**Gsdmc4 (Gasdermin-C4), Mus musculus**

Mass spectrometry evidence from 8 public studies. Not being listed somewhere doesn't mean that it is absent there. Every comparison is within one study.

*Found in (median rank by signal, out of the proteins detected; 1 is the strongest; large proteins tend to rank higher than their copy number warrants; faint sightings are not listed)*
colon (Mus musculus with Citrobacter rodentium): #2500 of 4700 (1 study)
colon: #5200 of 8800 (3 studies, 4200 to 6700)
colon epithelial cells: #5100 of 7700 (1 study)
intestine: #5300 of 8000 (1 study)

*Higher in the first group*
wild-type C. rodentium-attached cells (6 dpi) vs uninfected [EpCAM+ colonic epithelial cells sorted from distal colon of C57BL/6 mice]: 1.6x (n=3)
CRM12 C. rodentium-attached cells (6 dpi) vs uninfected [EpCAM+ colonic epithelial cells sorted from distal colon of C57BL/6 mice]: 1.9x (n=3)
Hpb infection (day 14) vs naive, in control mice [duodenum of adult MCPT5WT x ST2f/f littermate control mice]: quantified only in Control infected (n=4)